**Fondue, isoform B (fon), Drosophila melanogaster [Q9VIX7]**

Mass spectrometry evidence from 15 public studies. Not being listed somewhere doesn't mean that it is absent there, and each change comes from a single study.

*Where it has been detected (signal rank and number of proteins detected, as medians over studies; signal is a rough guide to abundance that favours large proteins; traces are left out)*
- larva  rank 280 of 5100 (2 studies, 110 to 440)
- prepupa  rank 630 of 6900 (1 study)
- female reproductive tract  rank 320 of 1700 (1 study)
- flight muscle  rank 640 of 2200 (1 study)
- whole body  rank 1300 of 4900 (2 studies, 890 to 1800)
- head  rank 1500 of 5300 (3 studies, 900 to 3100)
- testis  rank 1600 of 5700 (1 study)
- midgut  rank 1300 of 2400 (1 study)

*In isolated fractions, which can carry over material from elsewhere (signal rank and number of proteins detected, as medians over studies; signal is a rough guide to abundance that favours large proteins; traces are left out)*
- embryo, nucleus  rank 320 of 3600 (1 study)

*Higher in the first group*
- P. entomophila infection (6 h) vs uninfected [dissected guts of adult male Drosophila melanogaster]: 2.9-fold (n=5)
- P. entomophila infection (16 h) vs uninfected [dissected guts of adult male Drosophila melanogaster]: 5.9-fold (n=5)
- P. entomophila infection (16 h) vs uninfected [dissected guts of adult female Drosophila melanogaster]: 9.7-fold (n=5)
- salm knockdown vs wild type [indirect flight muscles of adult Drosophila melanogaster]: 2.1-fold (n=2)
- 0 h RPF vs -4 h RPF [midguts of w1118 Drosophila melanogaster animals]: 2.6-fold (n=4)

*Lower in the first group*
- POLγ exonuclease-deficient mtDNA mutator vs tamas wild-type control [fat body of third instar Drosophila melanogaster larvae]: 3-fold (n=4)
- heterozygous dilp1 mutation vs mtDNA mutator alone [whole third instar Drosophila melanogaster larvae]: 1.6-fold (n=4)
- +2 h RPF vs 0 h RPF [midguts of w1118 Drosophila melanogaster animals]: 2-fold (n=4)

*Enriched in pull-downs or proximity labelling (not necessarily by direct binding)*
- Golgi Mgat2-TurboID vs cytosolic V5-TurboID labeling [NeutrAvidin pull-downs of biotinylated proteins from fat body of Drosophila melanogaster larvae 6 h after wing imaginal disc ablation]: 2.8-fold (n=3)
- ER BirA*G3-ER vs cytosolic V5-TurboID labeling [NeutrAvidin pull-downs of biotinylated proteins from fat body of Drosophila melanogaster larvae 6 h after wing imaginal disc ablation]: 2.4-fold (n=3)
- Golgi Mgat2-TurboID vs cytosolic V5-TurboID labeling [NeutrAvidin pull-downs of biotinylated proteins from fat body of Drosophila melanogaster larvae 0 h after wing imaginal disc ablation]: 3.5-fold (n=3)
- ER BirA*G3-ER vs cytosolic V5-TurboID labeling [NeutrAvidin pull-downs of biotinylated proteins from fat body of Drosophila melanogaster larvae 0 h after wing imaginal disc ablation]: 2.3-fold (n=3); this study has 2 more such comparisons
- meta-loop anchor L34_A39 DNA vs control DNA pull-down [DNA pull-downs of in vitro assembled chromatin from Drosophila melanogaster embryo extract incubated with adult head nuclear extract]: 2-fold (n=3)
- Golgi Mgat2-TurboID vs lacZ control without TurboID [biotinylated proteins pulled down from larval hemolymph of Drosophila melanogaster expressing a biotin ligase in the fat body]: 45-fold (n=3)
- Golgi Mgat2-TurboID vs cytosolic V5-TurboID [biotinylated proteins pulled down from larval hemolymph of Drosophila melanogaster expressing a biotin ligase in the fat body]: 3.3-fold (n=3)
- ER BirA*G3-ER vs lacZ control without TurboID [biotinylated proteins pulled down from larval hemolymph of Drosophila melanogaster expressing a biotin ligase in the fat body]: 28-fold (n=3)

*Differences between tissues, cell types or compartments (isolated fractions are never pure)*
- jump muscle vs flight muscle [Drosophila melanogaster]: 1.4-fold lower (n=2)